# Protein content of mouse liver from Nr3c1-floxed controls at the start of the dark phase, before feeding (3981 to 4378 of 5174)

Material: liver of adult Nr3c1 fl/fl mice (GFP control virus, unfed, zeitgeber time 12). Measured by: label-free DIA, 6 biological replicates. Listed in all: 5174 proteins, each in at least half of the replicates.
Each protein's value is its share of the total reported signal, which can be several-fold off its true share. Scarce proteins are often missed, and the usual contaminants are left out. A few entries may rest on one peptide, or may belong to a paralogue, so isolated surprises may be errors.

rank,gene_name,protein_name,share (ppm),seen_in
3981,Ralb,Ras-related protein Ral-B,8.6,6/6
3982,Fnta,Protein farnesyltransferase/geranylgeranyltransferase type-1 subunit alpha,8.6,6/6
3983,Vamp3,Vesicle-associated membrane protein 3,8.6,6/6
3984,Tor1b,Torsin-1B,8.6,6/6
3985,Tra2a,Transformer-2 protein homolog alpha,8.6,5/6
3986,Adck5,Uncharacterized aarF domain-containing protein kinase 5,8.6,6/6
3987,Daglb,Diacylglycerol lipase-beta,8.6,6/6
3988,Ipo9,Importin-9,8.6,6/6
3989,Sh3d19,SH3 domain-containing protein 19,8.6,6/6
3990,Map4k5,Mitogen-activated protein kinase kinase kinase kinase 5,8.6,6/6
3991,Lyst,Lysosomal-trafficking regulator,8.6,5/6
3992,Relch,RAB11-binding protein RELCH,8.6,6/6
3993,Golga5,Golgin subfamily A member 5,8.6,6/6
3994,Ago2,Protein argonaute-2,8.6,6/6
3995,Sigirr,Single Ig IL-1-related receptor,8.6,5/6
3996,Exosc3,Exosome complex component RRP40,8.6,6/6
3997,Ppp4r1,Serine/threonine-protein phosphatase 4 regulatory subunit 1,8.5,6/6
3998,Mcmbp,Mini-chromosome maintenance complex-binding protein,8.5,6/6
3999,Myd88,Myeloid differentiation primary response protein MyD88,8.5,6/6
4000,Ubap2,Ubiquitin-associated protein 2,8.5,6/6
4001,Zw10,Centromere/kinetochore protein zw10 homolog,8.5,6/6
4002,Sun2,SUN domain-containing protein 2,8.5,6/6
4003,Rap2c,Ras-related protein Rap-2c,8.5,6/6
4004,Ctps2,CTP synthase 2,8.5,6/6
4005,Pelo,Protein pelota homolog,8.5,6/6
4006,C2cd2l,Phospholipid transfer protein C2CD2L,8.4,6/6
4007,Rrp12,RRP12-like protein,8.4,6/6
4008,Dnajb6,DnaJ homolog subfamily B member 6,8.4,6/6
4009,Mtor,Serine/threonine-protein kinase mTOR,8.4,6/6
4010,Arsa,Arylsulfatase A,8.4,6/6
4011,Dis3,Exosome complex exonuclease RRP44,8.4,6/6
4012,Slc7a6os,Probable RNA polymerase II nuclear localization protein SLC7A6OS,8.4,6/6
4013,St6gal1,"Beta-galactoside alpha-2,6-sialyltransferase 1",8.4,6/6
4014,Kank3,KN motif and ankyrin repeat domain-containing protein 3,8.4,6/6
4015,Slc1a2,Excitatory amino acid transporter 2,8.4,6/6
4016,Xrcc5,X-ray repair cross-complementing protein 5,8.4,6/6
4017,Mapkapk2,MAP kinase-activated protein kinase 2,8.4,6/6
4018,Arvcf,Splicing regulator ARVCF,8.4,6/6
4019,Zfpl1,Zinc finger protein-like 1,8.4,6/6
4020,Snx18,Sorting nexin-18,8.3,6/6
4021,Oma1,"Metalloendopeptidase OMA1, mitochondrial",8.3,5/6
4022,Dohh,Deoxyhypusine hydroxylase,8.3,6/6
4023,Ttll12,Tubulin--tyrosine ligase-like protein 12,8.3,6/6
4024,Nemf,Ribosome quality control complex subunit NEMF,8.3,6/6
4025,Rabgap1l,Rab GTPase-activating protein 1-like,8.3,6/6
4026,Cnpy4,Protein canopy homolog 4,8.3,6/6
4027,Shc1,SHC-transforming protein 1,8.3,6/6
4028,Cyp2b10,Cytochrome P450 2B10,8.3,6/6
4029,Bola3,BolA-like protein 3,8.3,6/6
4030,Epb41l2,Band 4.1-like protein 2,8.3,6/6
4031,Dnajc22,DnaJ homolog subfamily C member 22,8.3,6/6
4032,Fam107b,Protein FAM107B,8.3,6/6
4033,Ctnnbl1,Beta-catenin-like protein 1,8.3,6/6
4034,Angptl3,Angiopoietin-related protein 3,8.3,6/6
4035,Gpc4,Glypican-4,8.3,6/6
4036,Scrib,Protein scribble homolog,8.3,6/6
4037,Pik3cb,"Phosphatidylinositol 4,5-bisphosphate 3-kinase catalytic subunit beta isoform",8.3,6/6
4038,Rnf13,E3 ubiquitin-protein ligase RNF13,8.2,4/6
4039,Mif4gd,MIF4G domain-containing protein,8.2,6/6
4040,Gsdme,Gasdermin-E,8.2,5/6
4041,Fmc1,Protein FMC1 homolog,8.2,3/6
4042,Gripap1,GRIP1-associated protein 1,8.2,6/6
4043,Ubr2,E3 ubiquitin-protein ligase UBR2,8.2,6/6
4044,Engase,Cytosolic endo-beta-N-acetylglucosaminidase,8.2,6/6
4045,Asns,Asparagine synthetase [glutamine-hydrolyzing],8.2,6/6
4046,Cox11,"Cytochrome c oxidase assembly protein COX11, mitochondrial",8.2,6/6
4047,Lims2,LIM and senescent cell antigen-like-containing domain protein 2,8.2,6/6
4048,Bop1,Ribosome biogenesis protein BOP1,8.2,6/6
4049,Exoc5,Exocyst complex component 5,8.2,6/6
4050,Sp100,Nuclear autoantigen Sp-100,8.2,6/6
4051,Ate1,Arginyl-tRNA--protein transferase 1,8.2,6/6
4052,Ddx31,ATP-dependent DNA helicase DDX31,8.2,6/6
4053,Hspb1,Heat shock protein beta-1,8.2,6/6
4054,Rp2,Protein XRP2,8.2,6/6
4055,Phactr4,Phosphatase and actin regulator 4,8.1,6/6
4056,Qrsl1,"Glutamyl-tRNA(Gln) amidotransferase subunit A, mitochondrial",8.1,6/6
4057,Kiaa1671,Uncharacterized protein KIAA1671,8.1,6/6
4058,Bysl,Bystin,8.1,6/6
4059,Sumf2,Inactive C-alpha-formylglycine-generating enzyme 2,8.1,6/6
4060,Ncbp1,Nuclear cap-binding protein subunit 1,8.1,6/6
4061,Pomp,Proteasome maturation protein,8.1,6/6
4062,Zhx3,Zinc fingers and homeoboxes protein 3,8.1,6/6
4063,Dnase2,Deoxyribonuclease-2-alpha,8.1,5/6
4064,Phka1,"Phosphorylase b kinase regulatory subunit alpha, skeletal muscle isoform",8.1,6/6
4065,Cog2,Conserved oligomeric Golgi complex subunit 2,8.1,6/6
4066,Trrap,Transformation/transcription domain-associated protein,8.1,6/6
4067,Scyl1,N-terminal kinase-like protein,8.1,6/6
4068,Tmem260,Protein O-mannosyl-transferase TMEM260,8.1,6/6
4069,C1ra,Complement C1r-A subcomponent,8.1,6/6
4070,Slc35b1,Solute carrier family 35 member B1,8.1,6/6
4071,Inf2,Inverted formin-2,8.1,6/6
4072,Exosc2,Exosome complex component RRP4,8.1,6/6
4073,Trmu,Mitochondrial tRNA-specific 2-thiouridylase 1,8.1,6/6
4074,Dhx58,ATP-dependent RNA helicase DHX58,8.1,6/6
4075,Ubqln4,Ubiquilin-4,8.1,5/6
4076,Cyb5r1,NADH-cytochrome b5 reductase 1,8.1,6/6
4077,Tmem53,Transmembrane protein 53,8.1,5/6
4078,Exoc8,Exocyst complex component 8,8.1,6/6
4079,Hip1r,Huntingtin-interacting protein 1-related protein,8.1,6/6
4080,Plekho2,Pleckstrin homology domain-containing family O member 2,8.1,6/6
4081,Szrd1,SUZ RNA-binding domain-containing,8.1,6/6
4082,Snx7,Sorting nexin-7,8,6/6
4083,Naa35,"N-alpha-acetyltransferase 35, NatC auxiliary subunit",8,6/6
4084,Mib1,E3 ubiquitin-protein ligase MIB1,8,6/6
4085,Crbn,Protein cereblon,8,6/6
4086,Masp1,Mannan-binding lectin serine protease 1,8,6/6
4087,Ythdc1,YTH domain-containing protein 1,8,6/6
4088,Bin1,Myc box-dependent-interacting protein 1,8,6/6
4089,Polr1c,DNA-directed RNA polymerases I and III subunit RPAC1,8,5/6
4090,Exoc7,Exocyst complex component 7,8,6/6
4091,Tifa,TRAF-interacting protein with FHA domain-containing protein A,7.9,5/6
4092,Stam2,Signal transducing adapter molecule 2,7.9,6/6
4093,Csnk1d,Casein kinase I isoform delta,7.9,6/6
4094,Cdc123,Translation initiation factor eIF2 assembly protein,7.9,6/6
4095,Fto,Alpha-ketoglutarate-dependent dioxygenase FTO,7.9,6/6
4096,Pex1,Peroxisomal ATPase PEX1,7.9,6/6
4097,Csnk1g3,Casein kinase I isoform gamma-3,7.9,6/6
4098,Nectin1,Nectin-1,7.9,6/6
4099,Pcmtd2,Protein-L-isoaspartate O-methyltransferase domain-containing protein 2,7.9,6/6
4100,Camk2d,Calcium/calmodulin-dependent protein kinase type II subunit delta,7.9,6/6
4101,Znf622,Cytoplasmic 60S subunit biogenesis factor ZNF622,7.9,6/6
4102,Lnpk,Endoplasmic reticulum junction formation protein lunapark,7.9,6/6
4103,Aga,N(4)-(beta-N-acetylglucosaminyl)-L-asparaginase,7.9,6/6
4104,Ptprc,Receptor-type tyrosine-protein phosphatase C,7.9,6/6
4105,Creb1,Cyclic AMP-responsive element-binding protein 1,7.9,6/6
4106,Abhd4,(Lyso)-N-acylphosphatidylethanolamine lipase,7.9,6/6
4107,Ptprd,Receptor-type tyrosine-protein phosphatase delta,7.9,6/6
4108,Kifc3,Kinesin-like protein KIFC3,7.9,5/6
4109,Nufip2,FMR1-interacting protein NUFIP2,7.9,6/6
4110,Fbxo4,F-box only protein 4,7.9,6/6
4111,Rps6ka3,Ribosomal protein S6 kinase alpha-3,7.9,6/6
4112,Uba6,Ubiquitin-like modifier-activating enzyme 6,7.8,6/6
4113,Csf1r,Macrophage colony-stimulating factor 1 receptor,7.8,6/6
4114,Oard1,ADP-ribose glycohydrolase OARD1,7.8,6/6
4115,Svil,Supervillin,7.8,6/6
4116,Slc17a2,Sodium-dependent phosphate transport protein 3,7.8,6/6
4117,Gfra1,GDNF family receptor alpha-1,7.8,6/6
4118,Itgav,Integrin alpha-V,7.8,6/6
4119,Rcl1,RNA 3'-terminal phosphate cyclase-like protein,7.8,5/6
4120,Rps6ka1,Ribosomal protein S6 kinase alpha-1,7.8,6/6
4121,Magix,PDZ domain-containing protein MAGIX,7.8,6/6
4122,Actn2,Alpha-actinin-2,7.8,5/6
4123,Sdc4,Syndecan-4,7.8,6/6
4124,Gnl2,Nucleolar GTP-binding protein 2,7.7,6/6
4125,Tsr1,Pre-rRNA-processing protein TSR1 homolog,7.7,6/6
4126,Ptpn23,Tyrosine-protein phosphatase non-receptor type 23,7.7,6/6
4127,Ccdc134,Coiled-coil domain-containing protein 134,7.7,6/6
4128,Hsdl1,Inactive hydroxysteroid dehydrogenase-like protein 1,7.7,6/6
4129,Wapl,Wings apart-like protein homolog,7.7,6/6
4130,Dym,Dymeclin,7.7,6/6
4131,Rpf2,Ribosome production factor 2 homolog,7.7,6/6
4132,Slain2,SLAIN motif-containing protein 2,7.7,6/6
4133,Grm1,Metabotropic glutamate receptor 1,7.7,5/6
4134,Lpin1,Phosphatidate phosphatase LPIN1,7.7,6/6
4135,Arl2,ADP-ribosylation factor-like protein 2,7.7,6/6
4136,Slc25a19,Mitochondrial thiamine pyrophosphate carrier,7.7,5/6
4137,Bcas3,BCAS3 microtubule associated cell migration factor,7.7,6/6
4138,Bltp2,Bridge-like lipid transfer protein family member 2,7.7,6/6
4139,Cpn1,Carboxypeptidase N catalytic chain,7.7,6/6
4140,Srsf9,Serine/arginine-rich splicing factor 9,7.6,6/6
4141,Bud31,Protein BUD31 homolog,7.6,6/6
4142,Marchf6,E3 ubiquitin-protein ligase MARCHF6,7.6,6/6
4143,Parp3,Protein mono-ADP-ribosyltransferase PARP3,7.6,6/6
4144,Dis3l2,DIS3-like exonuclease 2,7.6,6/6
4145,Carnmt1,Carnosine N-methyltransferase,7.6,6/6
4146,Txlng,Gamma-taxilin,7.6,6/6
4147,Mms19,MMS19 nucleotide excision repair protein homolog,7.6,6/6
4148,Pofut1,GDP-fucose protein O-fucosyltransferase 1,7.6,6/6
4149,Ubap1,Ubiquitin-associated protein 1,7.6,4/6
4150,St3gal5,"Lactosylceramide alpha-2,3-sialyltransferase",7.6,6/6
4151,Wdr13,WD repeat-containing protein 13,7.6,6/6
4152,Fabp7,"Fatty acid-binding protein, brain",7.6,5/6
4153,Ifit1,Antiviral innate immune response effector IFIT1,7.6,6/6
4154,Ankmy2,Ankyrin repeat and MYND domain-containing protein 2,7.6,4/6
4155,Usp46,Ubiquitin carboxyl-terminal hydrolase 46,7.6,6/6
4156,Esam,Endothelial cell-selective adhesion molecule,7.6,6/6
4157,Bzw2,eIF5-mimic protein 1,7.6,6/6
4158,Wdr12,Ribosome biogenesis protein WDR12,7.6,6/6
4159,Tbcd,Tubulin-specific chaperone D,7.6,6/6
4160,Adnp,Activity-dependent neuroprotector homeobox protein,7.5,6/6
4161,Arhgap5,Rho GTPase-activating protein 5,7.5,6/6
4162,Rab3d,Ras-related protein Rab-3D,7.5,6/6
4163,Raf1,RAF proto-oncogene serine/threonine-protein kinase,7.5,6/6
4164,Metap1d,"Methionine aminopeptidase 1D, mitochondrial",7.5,6/6
4165,Prpf3,U4/U6 small nuclear ribonucleoprotein Prp3,7.5,6/6
4166,Zbtb20,Zinc finger and BTB domain-containing protein 20,7.5,6/6
4167,Nt5e,5'-nucleotidase,7.5,6/6
4168,Itga9,Integrin alpha-9,7.5,6/6
4169,Sympk,Symplekin,7.5,6/6
4170,Ccdc127,Coiled-coil domain-containing protein 127,7.5,6/6
4171,Pard3,Partitioning defective 3 homolog,7.5,6/6
4172,Mpdz,Multiple PDZ domain protein,7.5,6/6
4173,Ccdc43,Coiled-coil domain-containing protein 43,7.5,5/6
4174,Cdh5,Cadherin-5,7.5,6/6
4175,Nherf2,Na(+)/H(+) exchange regulatory cofactor NHE-RF2,7.5,6/6
4176,Fam83h,Protein FAM83H,7.5,6/6
4177,Ctbp2,C-terminal-binding protein 2,7.5,5/6
4178,Renbp,N-acylglucosamine 2-epimerase,7.5,6/6
4179,Adprh,ADP-ribosylhydrolase ARH1,7.4,6/6
4180,Pkn1,Serine/threonine-protein kinase N1,7.4,6/6
4181,Polr2e,"DNA-directed RNA polymerases I, II, and III subunit RPABC1",7.4,6/6
4182,Dhrsx,Polyprenol dehydrogenase,7.4,6/6
4183,Nup214,Nuclear pore complex protein Nup214,7.4,6/6
4184,Zc3h14,Zinc finger CCCH domain-containing protein 14,7.4,6/6
4185,Kalrn,Kalirin,7.4,6/6
4186,Mfap1a/Mfap1b,Microfibrillar-associated protein 1A,7.4,6/6
4187,Optn,Optineurin,7.4,6/6
4188,Rab3gap2,Rab3 GTPase-activating protein non-catalytic subunit,7.4,6/6
4189,Prpf38a,Pre-mRNA-splicing factor 38A,7.4,5/6
4190,Vars2,"Valine--tRNA ligase, mitochondrial",7.4,6/6
4191,Rif1,Telomere-associated protein RIF1,7.4,5/6
4192,Hspa14,Heat shock 70 kDa protein 14,7.4,6/6
4193,Pwp1,Periodic tryptophan protein 1 homolog,7.4,6/6
4194,Thyn1,Thymocyte nuclear protein 1,7.4,6/6
4195,Septin8,Septin-8,7.3,6/6
4196,Cd300lg,CMRF35-like molecule 9,7.3,6/6
4197,Ranbp10,Ran-binding protein 10,7.3,6/6
4198,Rusf1,RUS family member 1,7.3,6/6
4199,Eloa,Elongin-A,7.3,6/6
4200,Uevld,Ubiquitin-conjugating enzyme E2 variant 3,7.3,5/6
4201,Ash2l,Set1/Ash2 histone methyltransferase complex subunit ASH2,7.3,5/6
4202,Fbln1,Fibulin-1,7.3,6/6
4203,Ptprk,Receptor-type tyrosine-protein phosphatase kappa,7.3,6/6
4204,Pak1ip1,p21-activated protein kinase-interacting protein 1,7.3,6/6
4205,Vav2,Guanine nucleotide exchange factor VAV2,7.3,6/6
4206,Rabl6,Rab-like protein 6,7.3,6/6
4207,Cog7,Conserved oligomeric Golgi complex subunit 7,7.3,5/6
4208,Luc7l3,Luc7-like protein 3,7.3,6/6
4209,Nop9,Nucleolar protein 9,7.2,5/6
4210,Ccdc9,Coiled-coil domain-containing protein 9,7.2,6/6
4211,Commd4,COMM domain-containing protein 4,7.2,5/6
4212,Uqcc1,Ubiquinol-cytochrome c reductase complex assembly factor 1,7.2,6/6
4213,Arfgef1,Brefeldin A-inhibited guanine nucleotide-exchange protein 1,7.2,6/6
4214,Map3k5,Mitogen-activated protein kinase kinase kinase 5,7.2,6/6
4215,Fnbp1,Formin-binding protein 1,7.1,6/6
4216,Zfr,Zinc finger RNA-binding protein,7.1,6/6
4217,Tigar,"Fructose-2,6-bisphosphatase TIGAR",7.1,6/6
4218,Sash1,SAM and SH3 domain-containing protein 1,7.1,6/6
4219,Fbxo21,F-box only protein 21,7.1,6/6
4220,Dnajc25,DnaJ homolog subfamily C member 25,7.1,6/6
4221,Cnrip1,CB1 cannabinoid receptor-interacting protein 1,7.1,6/6
4222,Ocln,Occludin,7.1,3/6
4223,Ikbkb,Inhibitor of nuclear factor kappa-B kinase subunit beta,7.1,6/6
4224,Niban1,Protein Niban 1,7.1,6/6
4225,Lamc1,Laminin subunit gamma-1,7.1,6/6
4226,Ifi205a,Interferon-activable protein 205-A,7.1,6/6
4227,Hars2,"Histidine--tRNA ligase, mitochondrial",7.1,6/6
4228,Poglut3,Protein O-glucosyltransferase 3,7.1,6/6
4229,Sptlc2,Serine palmitoyltransferase 2,7.1,6/6
4230,Elp3,Elongator complex protein 3,7.1,6/6
4231,Tmem186,Transmembrane protein 186,7.1,6/6
4232,Ctr9,RNA polymerase-associated protein CTR9 homolog,7,6/6
4233,TCAIM,"T-cell activation inhibitor, mitochondrial",7,6/6
4234,Usp8,Ubiquitin carboxyl-terminal hydrolase 8,7,6/6
4235,Ncoa2,Nuclear receptor coactivator 2,7,6/6
4236,Ppp1r3b,Protein phosphatase 1 regulatory subunit 3B,7,5/6
4237,Nfix,Nuclear factor 1 X-type,7,6/6
4238,Tut7,Terminal uridylyltransferase 7,7,6/6
4239,Nt5c2,Cytosolic purine 5'-nucleotidase,7,6/6
4240,Osbpl11,Oxysterol-binding protein-related protein 11,7,6/6
4241,Shfl,Shiftless antiviral inhibitor of ribosomal frameshifting protein homolog,7,4/6
4242,Pgap1,GPI inositol-deacylase,7,6/6
4243,Arl5a,ADP-ribosylation factor-like protein 5A,7,6/6
4244,Inpp5k,Inositol polyphosphate 5-phosphatase K,6.9,4/6
4245,Mtif2,"Translation initiation factor IF-2, mitochondrial",6.9,6/6
4246,Rab24,Ras-related protein Rab-24,6.9,6/6
4247,Lgals3,Galectin-3,6.9,6/6
4248,Phldb2,Pleckstrin homology-like domain family B member 2,6.9,6/6
4249,Pnn,Pinin,6.9,6/6
4250,Psme4,Proteasome activator complex subunit 4,6.9,6/6
4251,Vma22,Vacuolar ATPase assembly protein VMA22,6.9,6/6
4252,Slc12a9,Solute carrier family 12 member 9,6.9,4/6
4253,Aif1,Allograft inflammatory factor 1,6.9,6/6
4254,Cert1,Ceramide transfer protein,6.9,6/6
4255,Acot3,Acyl-coenzyme A thioesterase 3,6.9,6/6
4256,Trip12,E3 ubiquitin-protein ligase TRIP12,6.9,6/6
4257,Obscn,Obscurin,6.9,6/6
4258,Gosr1,Golgi SNAP receptor complex member 1,6.8,6/6
4259,Dipk2a,Divergent protein kinase domain 2A,6.8,6/6
4260,Sh3glb2,Endophilin-B2,6.8,6/6
4261,Fcho2,F-BAR domain only protein 2,6.8,6/6
4262,Nudt9,"ADP-ribose pyrophosphatase, mitochondrial",6.8,6/6
4263,Mrto4,mRNA turnover protein 4 homolog,6.8,6/6
4264,Cdc34,Ubiquitin-conjugating enzyme E2 R1,6.8,6/6
4265,Ppp1r11,E3 ubiquitin-protein ligase PPP1R11,6.8,6/6
4266,Vps13a,Intermembrane lipid transfer protein VPS13A,6.8,6/6
4267,Itfg1,T-cell immunomodulatory protein,6.8,6/6
4268,Cyba,Cytochrome b-245 light chain,6.8,6/6
4269,Plcb3,"1-phosphatidylinositol 4,5-bisphosphate phosphodiesterase beta-3",6.8,6/6
4270,Serpinb1a,Leukocyte elastase inhibitor A,6.8,6/6
4271,Casp9,Caspase-9,6.8,6/6
4272,Klhl9,Kelch-like protein 9,6.8,5/6
4273,Hikeshi,Protein Hikeshi,6.8,6/6
4274,Stambp,STAM-binding protein,6.8,5/6
4275,Adgrl2,Adhesion G protein-coupled receptor L2,6.8,6/6
4276,Smarcd2,SWI/SNF-related matrix-associated actin-dependent regulator of chromatin subfamily D member 2,6.8,6/6
4277,Dus3l,tRNA-dihydrouridine(47) synthase [NAD(P)(+)]-like,6.8,6/6
4278,Tbc1d10a,TBC1 domain family member 10A,6.8,5/6
4279,Kdm6a,Lysine-specific demethylase 6A,6.7,4/6
4280,Dgat2,Diacylglycerol O-acyltransferase 2,6.7,6/6
4281,Q9CYI0,Protein Njmu-R1,6.7,6/6
4282,Tns3,Tensin-3,6.7,6/6
4283,Ppfibp1,Liprin-beta-1,6.7,6/6
4284,Polr2h,"DNA-directed RNA polymerases I, II, and III subunit RPABC3",6.7,6/6
4285,Cstf3,Cleavage stimulation factor subunit 3,6.7,6/6
4286,Smarca2,SWI/SNF-related matrix-associated actin-dependent regulator of chromatin subfamily A member 2,6.7,6/6
4287,Ankrd28,Serine/threonine-protein phosphatase 6 regulatory ankyrin repeat subunit A,6.7,6/6
4288,Phaf1,Phagosome assembly factor 1,6.7,6/6
4289,Colec12,Collectin-12,6.7,5/6
4290,Ppp4r3a,Serine/threonine-protein phosphatase 4 regulatory subunit 3A,6.7,6/6
4291,Ptpn3,Tyrosine-protein phosphatase non-receptor type 3,6.7,6/6
4292,Snx24,Sorting nexin-24,6.7,6/6
4293,Exosc5,Exosome complex component RRP46,6.7,6/6
4294,Fermt3,Fermitin family homolog 3,6.7,6/6
4295,Adck1,AarF domain-containing protein kinase 1,6.7,6/6
4296,Crybb3,Beta-crystallin B3,6.7,4/6
4297,Pxk,PX domain-containing protein kinase-like protein,6.7,6/6
4298,Vnn1,Pantetheinase,6.6,5/6
4299,Thbs1,Thrombospondin-1,6.6,6/6
4300,Ovca2,Esterase OVCA2,6.6,6/6
4301,D2hgdh,"D-2-hydroxyglutarate dehydrogenase, mitochondrial",6.6,6/6
4302,Ythdf2,YTH domain-containing family protein 2,6.6,6/6
4303,Tfip11,Tuftelin-interacting protein 11,6.6,6/6
4304,Nop14,Nucleolar protein 14,6.6,6/6
4305,Hgh1,Protein HGH1 homolog,6.6,5/6
4306,Srpk1,SRSF protein kinase 1,6.6,6/6
4307,Alkbh5,RNA demethylase ALKBH5,6.5,6/6
4308,Limd1,LIM domain-containing protein 1,6.5,6/6
4309,Arl6ip4,ADP-ribosylation factor-like protein 6-interacting protein 4,6.5,6/6
4310,Oas1a,2'-5'-oligoadenylate synthase 1A,6.5,6/6
4311,Znrd2,Protein ZNRD2,6.5,6/6
4312,Vps53,Vacuolar protein sorting-associated protein 53 homolog,6.5,6/6
4313,Wdr48,WD repeat-containing protein 48,6.5,6/6
4314,Clip1,CAP-Gly domain-containing linker protein 1,6.5,6/6
4315,Tut1,Speckle targeted PIP5K1A-regulated poly(A) polymerase,6.5,6/6
4316,Cmtr1,Cap-specific mRNA (nucleoside-2'-O-)-methyltransferase 1,6.5,6/6
4317,Pml,Protein PML,6.5,6/6
4318,Smarca5,SWI/SNF-related matrix-associated actin-dependent regulator of chromatin subfamily A member 5,6.5,6/6
4319,Ppp2r1b,Serine/threonine-protein phosphatase 2A 65 kDa regulatory subunit A beta isoform,6.5,6/6
4320,Pes1,Pescadillo homolog,6.5,6/6
4321,Bag4,BAG family molecular chaperone regulator 4,6.5,6/6
4322,Arfgap3,ADP-ribosylation factor GTPase-activating protein 3,6.5,6/6
4323,Chm,Rab proteins geranylgeranyltransferase component A 1,6.5,6/6
4324,P10404,MLV-related proviral Env polyprotein,6.5,6/6
4325,Map7,Ensconsin,6.5,6/6
4326,Ftsj3,pre-rRNA 2'-O-ribose RNA methyltransferase FTSJ3,6.5,5/6
4327,Htatsf1,17S U2 SnRNP complex component HTATSF1,6.5,6/6
4328,Tor2a,Torsin-2A,6.5,6/6
4329,Whr1,Winged helix repair factor 1,6.5,5/6
4330,Ssu72,RNA polymerase II subunit A C-terminal domain phosphatase SSU72,6.5,6/6
4331,Unc93b1,Protein unc-93 homolog B1,6.4,6/6
4332,Lifr,Leukemia inhibitory factor receptor,6.4,6/6
4333,Dalrd3,DALR anticodon-binding domain-containing protein 3,6.4,6/6
4334,Mon1a,Vacuolar fusion protein MON1 homolog A,6.4,5/6
4335,Crp,C-reactive protein,6.4,6/6
4336,Brix1,Ribosome biogenesis protein BRX1 homolog,6.4,6/6
4337,Zzef1,Zinc finger ZZ-type and EF-hand domain-containing protein 1,6.4,6/6
4338,Zng1,Zinc-regulated GTPase metalloprotein activator 1,6.4,6/6
4339,Rbm22,Pre-mRNA-splicing factor RBM22,6.4,6/6
4340,Slc35b2,Adenosine 3'-phospho 5'-phosphosulfate transporter 1,6.4,5/6
4341,Tbc1d8b,TBC1 domain family member 8B,6.3,6/6
4342,Golim4,Golgi integral membrane protein 4,6.3,6/6
4343,Enoph1,Enolase-phosphatase E1,6.3,6/6
4344,Cog3,Conserved oligomeric Golgi complex subunit 3,6.3,6/6
4345,Ascc3,Activating signal cointegrator 1 complex subunit 3,6.3,6/6
4346,Bcam,Basal cell adhesion molecule,6.3,6/6
4347,Adtrp,Androgen-dependent TFPI-regulating protein,6.3,5/6
4348,Mta3,Metastasis-associated protein MTA3,6.3,6/6
4349,Dctn5,Dynactin subunit 5,6.3,6/6
4350,Nmrk1,Nicotinamide riboside kinase 1,6.3,3/6
4351,Epn2,Epsin-2,6.2,6/6
4352,Cdc73,Parafibromin,6.2,6/6
4353,Pecam1,Platelet endothelial cell adhesion molecule,6.2,6/6
4354,Vrk3,Serine/threonine-protein kinase VRK3,6.2,6/6
4355,Stard13,StAR-related lipid transfer protein 13,6.2,6/6
4356,Trim21,E3 ubiquitin-protein ligase TRIM21,6.2,6/6
4357,Mprip,Myosin phosphatase Rho-interacting protein,6.2,6/6
4358,Wdfy1,WD repeat and FYVE domain-containing protein 1,6.2,4/6
4359,Supt6h,Transcription elongation factor SPT6,6.2,6/6
4360,Nat10,RNA cytidine acetyltransferase,6.2,6/6
4361,Rab3ip,Rab-3A-interacting protein,6.2,6/6
4362,Ralbp1,RalA-binding protein 1,6.2,6/6
4363,RtcA,RNA 3'-terminal phosphate cyclase,6.2,6/6
4364,Stra6l,Stimulated by retinoic acid gene 6 protein-like,6.2,6/6
4365,Gon4l,GON-4-like protein,6.2,6/6
4366,Mfap4,Microfibril-associated glycoprotein 4,6.2,6/6
4367,Smarcc2,SWI/SNF complex subunit SMARCC2,6.2,6/6
4368,Hip1,Huntingtin-interacting protein 1,6.2,6/6
4369,Tdrd7,Tudor domain-containing protein 7,6.1,6/6
4370,Q91Z58,Uncharacterized protein C6orf132 homolog,6.1,6/6
4371,Pus1,Pseudouridylate synthase 1 homolog,6.1,5/6
4372,Ncor1,Nuclear receptor corepressor 1,6.1,6/6
4373,Dnaaf10,Dynein axonemal assembly factor 10,6.1,4/6
4374,Mlkl,Mixed lineage kinase domain-like protein,6.1,6/6
4375,Exosc10,Exosome complex component 10,6.1,6/6
4376,Psmg3,Proteasome assembly chaperone 3,6.1,6/6
4377,Gsk3a,Glycogen synthase kinase-3 alpha,6.1,6/6
4378,Elmo3,Engulfment and cell motility protein 3,6.1,6/6